Proteins of extracellular vesicles isolated from blood plasma of healthy adult women (rows 1–292 of 878)

Extracellular vesicles were pelleted by differential ultracentrifugation from the plasma of healthy women, who served as controls in a study of relapsing-remitting multiple sclerosis. The preparation yielded mainly larger vesicles (microvesicles), which were lysed and digested on magnetic beads (SP3) before label-free data-independent acquisition mass spectrometry.

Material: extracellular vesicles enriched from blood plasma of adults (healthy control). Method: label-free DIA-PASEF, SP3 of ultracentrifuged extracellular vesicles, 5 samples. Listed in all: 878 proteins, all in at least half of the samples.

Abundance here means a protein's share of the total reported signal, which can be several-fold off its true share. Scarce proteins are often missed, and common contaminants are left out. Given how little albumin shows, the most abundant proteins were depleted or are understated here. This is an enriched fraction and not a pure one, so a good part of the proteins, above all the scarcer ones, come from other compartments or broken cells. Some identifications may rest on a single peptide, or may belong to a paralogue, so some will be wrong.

rank	gene	protein_id	protein	share (ppm)	detected_in
1	ALB	P02768	Albumin	54000	5/5
2	P0DOX5	P0DOX5	Immunoglobulin gamma-1 heavy chain	52000	5/5
3	TF	P02787	Serotransferrin	50000	5/5
4	P0DOX7	P0DOX7	Immunoglobulin kappa light chain	46000	5/5
5	APOA1	P02647	Apolipoprotein A-I	45000	5/5
6	IGHG2	P01859	Immunoglobulin heavy constant gamma 2	34000	5/5
7	P0DOX8	P0DOX8	Immunoglobulin lambda-1 light chain	30000	5/5
8	A2M	P01023	Alpha-2-macroglobulin	27000	5/5
9	C3	P01024	Complement C3	27000	5/5
10	P0DOX6	P0DOX6	Immunoglobulin mu heavy chain	26000	5/5
11	HP	P00738	Haptoglobin	24000	5/5
12	P0DOX2	P0DOX2	Immunoglobulin alpha-2 heavy chain	22000	5/5
13	HPX	P02790	Hemopexin	21000	5/5
14	IGHA1	P01876	Immunoglobulin heavy constant alpha 1	21000	5/5
15	IGKC	P01834	Immunoglobulin kappa constant	17000	5/5
16	IGLC2	P0DOY2	Immunoglobulin lambda constant 2	16000	5/5
17	ORM1	P02763	Alpha-1-acid glycoprotein 1	16000	5/5
18	FGG	P02679	Fibrinogen gamma chain	14000	5/5
19	IGHM	P01871	Immunoglobulin heavy constant mu	14000	5/5
20	SERPINA1	P01009	Alpha-1-antitrypsin	13000	5/5
21	FGA	P02671	Fibrinogen alpha chain	12000	5/5
22	CP	P00450	Ceruloplasmin	11000	5/5
23	SERPINA3	P01011	Alpha-1-antichymotrypsin	10000	5/5
24	ITIH2	P19823	Inter-alpha-trypsin inhibitor heavy chain H2	9900	5/5
25	C4A	P0C0L4	Complement C4-A	9500	5/5
26	IGKV4-1	P06312	Immunoglobulin kappa variable 4-1	9100	5/5
27	FGB	P02675	Fibrinogen beta chain	9000	5/5
28	FCN3	O75636	Ficolin-3	8600	5/5
29	APOB	P04114	Apolipoprotein B-100	8400	5/5
30	TTR	P02766	Transthyretin	7900	5/5
31	VTN	P04004	Vitronectin	7200	5/5
32	IGKV3-20	P01619	Immunoglobulin kappa variable 3-20	7200	5/5
33	AHSG	P02765	Alpha-2-HS-glycoprotein	6600	5/5
34	AGT	P01019	Angiotensinogen	6500	5/5
35	SERPINC1	P01008	Antithrombin-III	6400	5/5
36	IGHG3	P01860	Immunoglobulin heavy constant gamma 3	6100	5/5
37	KNG1	P01042	Kininogen-1	6000	5/5
38	SERPING1	P05155	Plasma protease C1 inhibitor	6000	5/5
39	IGLC7	A0M8Q6	Immunoglobulin lambda constant 7	5900	5/5
40	HBB	P68871	Hemoglobin subunit beta	5800	5/5
41	APOE	P02649	Apolipoprotein E	5700	5/5
42	GC	P02774	Vitamin D-binding protein	5300	5/5
43	F2	P00734	Prothrombin	5000	5/5
44	IGHV3-30/IGHV3-30-5	P01768	Immunoglobulin heavy variable 3-30	5000	5/5
45	APOH	P02749	Beta-2-glycoprotein 1	5000	5/5
46	IGLV1-47	P01700	Immunoglobulin lambda variable 1-47	4800	5/5
47	ITIH4	Q14624	Inter-alpha-trypsin inhibitor heavy chain H4	4700	5/5
48	ORM2	P19652	Alpha-1-acid glycoprotein 2	4500	5/5
49	IGKV3-15	P01624	Immunoglobulin kappa variable 3-15	4500	5/5
50	CLU	P10909	Clusterin	4300	5/5
51	C4BPA	P04003	C4b-binding protein alpha chain	4300	5/5
52	IGKV3D-11/IGKV3-11	A0A0A0MRZ8	Immunoglobulin kappa variable 3D-11	4300	5/5
53	APOA4	P06727	Apolipoprotein A-IV	3800	5/5
54	IGKV2D-29	A0A075B6S2	Immunoglobulin kappa variable 2D-29	3800	5/5
55	APOD	P05090	Apolipoprotein D	3700	5/5
56	IGHV1-2	P23083	Immunoglobulin heavy variable 1-2	3500	5/5
57	AZGP1	P25311	Zinc-alpha-2-glycoprotein	3400	5/5
58	CD5L	O43866	CD5 antigen-like	3400	5/5
59	CFB	P00751	Complement factor B	3300	5/5
60	PON1	P27169	Serum paraoxonase/arylesterase 1	3200	5/5
61	IGKV3D-20	A0A0C4DH25	Immunoglobulin kappa variable 3D-20	3200	5/5
62	APOC3	P02656	Apolipoprotein C-III	3200	5/5
63	JCHAIN	P01591	Immunoglobulin J chain	3100	5/5
64	A1BG	P04217	Alpha-1B-glycoprotein	3100	5/5
65	AMBP	P02760	Protein AMBP	3100	5/5
66	HYI	Q5T013	Putative hydroxypyruvate isomerase	3100	5/5
67	ITIH1	P19827	Inter-alpha-trypsin inhibitor heavy chain H1	3100	5/5
68	SLC4A1	P02730	Band 3 anion transport protein	3000	5/5
69	CFH	P08603	Complement factor H	2900	5/5
70	APOC1	P02654	Apolipoprotein C-I	2900	5/5
71	PLG	P00747	Plasminogen	2700	5/5
72	C1QC	P02747	Complement C1q subcomponent subunit C	2700	5/5
73	SERPIND1	P05546	Heparin cofactor 2	2600	5/5
74	RBP4	P02753	Retinol-binding protein 4	2500	5/5
75	IGHV3-20	A0A0C4DH32	Immunoglobulin heavy variable 3-20	2500	5/5
76	IGKV3D-15	A0A087WSY6	Immunoglobulin kappa variable 3D-15	2400	5/5
77	IGHV3-7	P01780	Immunoglobulin heavy variable 3-7	2400	5/5
78	APCS	P02743	Serum amyloid P-component	2300	5/5
79	FN1	P02751	Fibronectin	2200	5/5
80	ACTB	P60709	Actin, cytoplasmic 1	2200	5/5
81	IGHG4	P01861	Immunoglobulin heavy constant gamma 4	2200	5/5
82	C9	P02748	Complement component C9	2000	5/5
83	CFHR3	Q02985	Complement factor H-related protein 3	1900	5/5
84	C1QB	P02746	Complement C1q subcomponent subunit B	1900	5/5
85	IGHV5-51	A0A0C4DH38	Immunoglobulin heavy variable 5-51	1800	5/5
86	IGLV1-51	P01701	Immunoglobulin lambda variable 1-51	1800	5/5
87	HRG	P04196	Histidine-rich glycoprotein	1800	5/5
88	GSN	P06396	Gelsolin	1700	5/5
89	KLKB1	P03952	Plasma kallikrein	1700	5/5
90	SERPINF2	P08697	Alpha-2-antiplasmin	1600	5/5
91	LPA	P08519	Apolipoprotein(a)	1600	5/5
92	LRG1	P02750	Leucine-rich alpha-2-glycoprotein	1500	5/5
93	SAA4	P35542	Serum amyloid A-4 protein	1400	5/5
94	AFM	P43652	Afamin	1400	5/5
95	HBA1	P69905	Hemoglobin subunit alpha	1300	5/5
96	C5	P01031	Complement C5	1200	5/5
97	IGHV4-34	P06331	Immunoglobulin heavy variable 4-34	1200	5/5
98	APOL1	O14791	Apolipoprotein L1	1200	5/5
99	C2	P06681	Complement C2	1200	5/5
100	SERPINA6	P08185	Corticosteroid-binding globulin	1200	5/5
101	IGLV3-9	A0A075B6K5	Immunoglobulin lambda variable 3-9	1100	5/5
102	C1QA	P02745	Complement C1q subcomponent subunit A	1100	5/5
103	PROS1	P07225	Vitamin K-dependent protein S	1100	5/5
104	CFHR1	Q03591	Complement factor H-related protein 1	1000	5/5
105	IGKV2D-24/IGKV2-24	A0A075B6R9	Probable non-functional immunoglobulin kappa variable 2D-24	1000	5/5
106	IGFALS	P35858	Insulin-like growth factor-binding protein complex acid labile subunit	1000	5/5
107	IGHV3-72	A0A0B4J1Y9	Immunoglobulin heavy variable 3-72	990	5/5
108	C4B	P0C0L5	Complement C4-B	880	5/5
109	IGHV1-69	P01742	Immunoglobulin heavy variable 1-69	830	5/5
110	IGLV8-61	A0A075B6I0	Immunoglobulin lambda variable 8-61	820	5/5
111	IGHV3-49	A0A0A0MS15	Immunoglobulin heavy variable 3-49	810	5/5
112	IGHV6-1	A0A0B4J1U7	Immunoglobulin heavy variable 6-1	800	5/5
113	P0DOX3	P0DOX3	Immunoglobulin delta heavy chain	750	5/5
114	C8G	P07360	Complement component C8 gamma chain	750	5/5
115	CFI	P05156	Complement factor I	740	5/5
116	C1S	P09871	Complement C1s subcomponent	730	5/5
117	PGLYRP2	Q96PD5	N-acetylmuramoyl-L-alanine amidase	720	5/5
118	IGLV3-10	A0A075B6K4	Immunoglobulin lambda variable 3-10	710	5/5
119	APOM	O95445	Apolipoprotein M	700	5/5
120	HPR	P00739	Haptoglobin-related protein	690	5/5
121	F12	P00748	Coagulation factor XII	690	5/5
122	ITGA2B	P08514	Integrin alpha-IIb	690	5/5
123	PF4V1	P10720	Platelet factor 4 variant	680	5/5
124	IGLV3-25	P01717	Immunoglobulin lambda variable 3-25	660	5/5
125	C7	P10643	Complement component C7	660	5/5
126	LBP	P18428	Lipopolysaccharide-binding protein	650	5/5
127	IGHV3-73	A0A0B4J1V6	Immunoglobulin heavy variable 3-73	640	5/5
128	C8B	P07358	Complement component C8 beta chain	630	5/5
129	IGLV1-40	P01703	Immunoglobulin lambda variable 1-40	610	5/5
130	IGHV3-64D	A0A0J9YX35	Immunoglobulin heavy variable 3-64D	610	5/5
131	IGLV7-43	P04211	Immunoglobulin lambda variable 7-43	610	5/5
132	SERPINF1	P36955	Pigment epithelium-derived factor	600	5/5
133	LUM	P51884	Lumican	600	5/5
134	ANK1	P16157	Ankyrin-1	600	5/5
135	CAT	P04040	Catalase	590	5/5
136	ITGA6	P23229	Integrin alpha-6	580	5/5
137	SLC2A1	P11166	Solute carrier family 2, facilitated glucose transporter member 1	580	5/5
138	SERPINA4	P29622	Kallistatin	580	5/5
139	STOM	P27105	Stomatin	570	5/5
140	C1R	P00736	Complement C1r subcomponent	550	5/5
141	F5	P12259	Coagulation factor V	540	5/5
142	PON3	Q15166	Serum paraoxonase/lactonase 3	540	5/5
143	IGHV3-35	A0A0C4DH35	Probable non-functional immunoglobulin heavy variable 3-35	520	5/5
144	ITIH3	Q06033	Inter-alpha-trypsin inhibitor heavy chain H3	510	5/5
145	PRDX2	P32119	Peroxiredoxin-2	510	5/5
146	IGHV3-9/IGHV3-43D	P01782	Immunoglobulin heavy variable 3-9	500	5/5
147	IGHD	P01880	Immunoglobulin heavy constant delta	490	5/5
148	GAPDH	P04406	Glyceraldehyde-3-phosphate dehydrogenase	480	5/5
149	SELENOP	P49908	Selenoprotein P	480	5/5
150	IGKV1D-33/IGKV1-33	P01593	Immunoglobulin kappa variable 1D-33	470	5/5
151	C8A	P07357	Complement component C8 alpha chain	470	5/5
152	CPN2	P22792	Carboxypeptidase N subunit 2	460	5/5
153	CA1	P00915	Carbonic anhydrase 1	450	5/5
154	LGALS3BP	Q08380	Galectin-3-binding protein	450	5/5
155	IGLV2-18	A0A075B6J9	Immunoglobulin lambda variable 2-18	450	5/5
156	SERPINA7	P05543	Thyroxine-binding globulin	450	5/5
157	IGLV2-14	P01704	Immunoglobulin lambda variable 2-14	440	4/5
158	CLEC3B	P05452	Tetranectin	420	5/5
159	IGKV3-7	A0A075B6H7	Probable non-functional immunoglobulin kappa variable 3-7	420	5/5
160	IGLV1-44	P01699	Immunoglobulin lambda variable 1-44	420	5/5
161	FBLN1	P23142	Fibulin-1	410	5/5
162	PPBP	P02775	Platelet basic protein	410	5/5
163	MYO18B	Q8IUG5	Unconventional myosin-XVIIIb	410	3/5
164	CPB2	Q96IY4	Carboxypeptidase B2	410	5/5
165	HABP2	Q14520	Factor VII-activating protease	410	5/5
166	RHAG	Q02094	Ammonium transporter Rh type A	400	5/5
167	IGHV3-38	A0A0C4DH36	Probable non-functional immunoglobulin heavy variable 3-38	400	5/5
168	PZP	P20742	Pregnancy zone protein	400	5/5
169	SPTB	P11277	Spectrin beta chain, erythrocytic	390	5/5
170	IGKV1D-16	P01601	Immunoglobulin kappa variable 1D-16	390	5/5
171	GPLD1	P80108	Phosphatidylinositol-glycan-specific phospholipase D	390	5/5
172	PRDX1	Q06830	Peroxiredoxin-1	380	5/5
173	IGKV1-17	P01599	Immunoglobulin kappa variable 1-17	380	5/5
174	GPX3	P22352	Glutathione peroxidase 3	380	5/5
175	IGLV3-21	P80748	Immunoglobulin lambda variable 3-21	370	5/5
176	IGHV3-15	A0A0B4J1V0	Immunoglobulin heavy variable 3-15	370	5/5
177	SPTA1	P02549	Spectrin alpha chain, erythrocytic 1	370	5/5
178	C6	P13671	Complement component C6	360	5/5
179	ARPC3	O15145	Actin-related protein 2/3 complex subunit 3	360	5/5
180	FLNA	P21333	Filamin-A	360	5/5
181	EPB42	P16452	Protein 4.2	350	5/5
182	MGP	P08493	Matrix Gla protein	350	5/5
183	PFN1	P07737	Profilin-1	340	5/5
184	RAP1B	P61224	Ras-related protein Rap-1b	340	5/5
185	IGKV1-16	P04430	Immunoglobulin kappa variable 1-16	330	5/5
186	IGLV3-19	P01714	Immunoglobulin lambda variable 3-19	310	5/5
187	IGLL1	P15814	Immunoglobulin lambda-like polypeptide 1	310	5/5
188	IGLV7-46	A0A075B6I9	Immunoglobulin lambda variable 7-46	290	4/5
189	THBS1	P07996	Thrombospondin-1	290	5/5
190	APOA2	P02652	Apolipoprotein A-II	290	5/5
191	ACTA2/ACTG2	P62736	Actin, aortic smooth muscle	290	5/5
192	SPP2	Q13103	Secreted phosphoprotein 24	280	5/5
193	IGKJ1	A0A0A0MT89	Immunoglobulin kappa joining 1	280	5/5
194	FETUB	Q9UGM5	Fetuin-B	280	5/5
195	SERPINA5	P05154	Plasma serine protease inhibitor	280	5/5
196	TPM4	P67936	Tropomyosin alpha-4 chain	280	5/5
197	ARPC4	P59998	Actin-related protein 2/3 complex subunit 4	280	5/5
198	ITGB3	P05106	Integrin beta-3	280	5/5
199	IGHV3-74	A0A0B4J1X5	Immunoglobulin heavy variable 3-74	280	5/5
200	F13A1	P00488	Coagulation factor XIII A chain	270	5/5
201	TLN1	Q9Y490	Talin-1	270	5/5
202	MYL12B/MYL12A	O14950	Myosin regulatory light chain 12B	260	5/5
203	IGLV1-36	A0A0B4J1U3	Immunoglobulin lambda variable 1-36	260	5/5
204	BCHE	P06276	Cholinesterase	260	5/5
205	EPB41	P11171	Protein 4.1	260	5/5
206	MASP2	O00187	Mannan-binding lectin serine protease 2	250	5/5
207	MRPS35	P82673	Small ribosomal subunit protein mS35	250	5/5
208	DECR1	Q16698	2,4-dienoyl-CoA reductase [(3E)-enoyl-CoA-producing], mitochondrial	250	4/5
209	SHBG	P04278	Sex hormone-binding globulin	250	5/5
210	IGKV1-12/IGKV1D-12	A0A0C4DH73	Immunoglobulin kappa variable 1-12	250	5/5
211	IGKV1-8	A0A0C4DH67	Immunoglobulin kappa variable 1-8	240	5/5
212	EZR	P15311	Ezrin	240	5/5
213	F10	P00742	Coagulation factor X	240	5/5
214	IGLV2-11	P01706	Immunoglobulin lambda variable 2-11	240	5/5
215	TUBB1	Q9H4B7	Tubulin beta-1 chain	240	5/5
216	F9	P00740	Coagulation factor IX	230	5/5
217	IGKV1-5	P01602	Immunoglobulin kappa variable 1-5	230	5/5
218	IGKV6-21	A0A0C4DH24	Immunoglobulin kappa variable 6-21	230	5/5
219	LCAT	P04180	Phosphatidylcholine-sterol acyltransferase	230	5/5
220	HBD	P02042	Hemoglobin subunit delta	220	5/5
221	ATRN	O75882	Attractin	220	5/5
222	FERMT3	Q86UX7	Fermitin family homolog 3	220	5/5
223	IGLV2-8	P01709	Immunoglobulin lambda variable 2-8	220	5/5
224	VCP	P55072	Transitional endoplasmic reticulum ATPase	220	5/5
225	KIF25	Q9UIL4	Kinesin-like protein KIF25	220	5/5
226	SPATA2L	Q8IUW3	Spermatogenesis-associated protein 2-like protein	210	3/5
227	GP1BB	P13224	Platelet glycoprotein Ib beta chain	210	5/5
228	TUBA1B	P68363	Tubulin alpha-1B chain	210	5/5
229	HGFAC	Q04756	Hepatocyte growth factor activator serine protease	210	5/5
230	ADCY6	O43306	Adenylate cyclase type 6	200	4/5
231	CPN1	P15169	Carboxypeptidase N catalytic chain	200	5/5
232	UBE2O	Q9C0C9	(E3-independent) E2 ubiquitin-conjugating enzyme	200	5/5
233	PLTP	P55058	Phospholipid transfer protein	200	5/5
234	ST13	P50502	Hsc70-interacting protein	200	5/5
235	IGKV1-39/IGKV1D-39	P01597	Immunoglobulin kappa variable 1-39	190	5/5
236	ECM1	Q16610	Extracellular matrix protein 1	190	5/5
237	UBB/UBC/RPS27A/…	P0CG47	Polyubiquitin-B	190	5/5
238	IGHV2-26	A0A0B4J1V2	Immunoglobulin heavy variable 2-26	190	5/5
239	HLA-A	P04439	HLA class I histocompatibility antigen, A alpha chain	190	5/5
240	IGFBP3	P17936	Insulin-like growth factor-binding protein 3	180	5/5
241	ADIPOQ	Q15848	Adiponectin	180	5/5
242	RAB8A	P61006	Ras-related protein Rab-8A	180	4/5
243	ADARB1	P78563	Double-stranded RNA-specific editase 1	180	5/5
244	GP1BA	P07359	Platelet glycoprotein Ib alpha chain	170	5/5
245	IGLV2-23	P01705	Immunoglobulin lambda variable 2-23	170	5/5
246	IGHV3-13	P01766	Immunoglobulin heavy variable 3-13	170	5/5
247	SERPINA10	Q9UK55	Protein Z-dependent protease inhibitor	170	5/5
248	ST3GAL6	Q9Y274	Type 2 lactosamine alpha-2,3-sialyltransferase	170	5/5
249	SAA1	P0DJI8	Serum amyloid A-1 protein	170	5/5
250	IGHV3-64	A0A075B6Q5	Immunoglobulin heavy variable 3-64	170	5/5
251	IGHV3-43	A0A0B4J1X8	Immunoglobulin heavy variable 3-43	170	5/5
252	LCP2	Q13094	Lymphocyte cytosolic protein 2	160	5/5
253	ALDOA	P04075	Fructose-bisphosphate aldolase A	160	5/5
254	IGKV2-28/IGKV2D-28	A0A075B6P5	Immunoglobulin kappa variable 2-28	160	5/5
255	C1RL	Q9NZP8	Complement C1r subcomponent-like protein	160	5/5
256	BTD	P43251	Biotinidase	150	5/5
257	TGFBI	Q15582	Transforming growth factor-beta-induced protein ig-h3	150	5/5
258	IGHV4-4	A0A075B6R2	Immunoglobulin heavy variable 4-4	150	5/5
259	IGLV5-39	A0A0G2JS06	Immunoglobulin lambda variable 5-39	140	3/5
260	MYL6	P60660	Myosin light polypeptide 6	140	5/5
261	APOC4	P55056	Apolipoprotein C-IV	140	5/5
262	IGLV4-69	A0A075B6H9	Immunoglobulin lambda variable 4-69	140	5/5
263	HSPA8	P11142	Heat shock cognate 71 kDa protein	140	5/5
264	CD14	P08571	Monocyte differentiation antigen CD14	140	5/5
265	PRG4	Q92954	Proteoglycan 4	140	5/5
266	HSPA1A/HSPA1B	P0DMV8	Heat shock 70 kDa protein 1A	140	5/5
267	CNDP1	Q96KN2	Beta-Ala-His dipeptidase	140	5/5
268	C4BPB	P20851	C4b-binding protein beta chain	140	5/5
269	YWHAB	P31946	14-3-3 protein beta/alpha	140	5/5
270	LAMP2	P13473	Lysosome-associated membrane glycoprotein 2	130	5/5
271	GNAI2	P04899	Guanine nucleotide-binding protein G(i) subunit alpha-2	130	5/5
272	F13B	P05160	Coagulation factor XIII B chain	130	5/5
273	MSN	P26038	Moesin	130	5/5
274	TUBB4B	P68371	Tubulin beta-4B chain	130	5/5
275	B2M	P61769	Beta-2-microglobulin	130	5/5
276	COLEC11	Q9BWP8	Collectin-11	130	5/5
277	IGKV6D-21	A0A0A0MT36	Immunoglobulin kappa variable 6D-21	130	5/5
278	GP5	P40197	Platelet glycoprotein V	130	5/5
279	IGKV1-27	A0A075B6S5	Immunoglobulin kappa variable 1-27	130	5/5
280	PROC	P04070	Vitamin K-dependent protein C	130	5/5
281	TUBA4A	P68366	Tubulin alpha-4A chain	130	5/5
282	ABCA1	O95477	Phospholipid-transporting ATPase ABCA1	120	5/5
283	GAPDHS	O14556	Glyceraldehyde-3-phosphate dehydrogenase, testis-specific	120	3/5
284	APMAP	Q9HDC9	Adipocyte plasma membrane-associated protein	120	5/5
285	CFHR2	P36980	Complement factor H-related protein 2	120	5/5
286	ALAD	P13716	Delta-aminolevulinic acid dehydratase	120	5/5
287	PF4	P02776	Platelet factor 4	120	5/5
288	LRRC71	Q8N4P6	Leucine-rich repeat-containing protein 71	120	5/5
289	VCL	P18206	Vinculin	120	5/5
290	CD9	P21926	CD9 antigen	120	5/5
291	APOF	Q13790	Apolipoprotein F	120	5/5
292	ADD2	P35612	Beta-adducin	120	5/5

Ultracentrifuged plasma vesicle preparations co-pellet abundant soluble plasma proteins, which is why albumin, immunoglobulins, transferrin, fibrinogen and apolipoproteins dominate the top of the list rather than vesicle membrane proteins. Proteins typical of vesicles and their platelet or leukocyte sources, such as flotillin-1, Rab10, PDCD6, myosin-9 and integrin alpha-M, appear further down. Hemoglobin indicates some red-cell material in the preparation.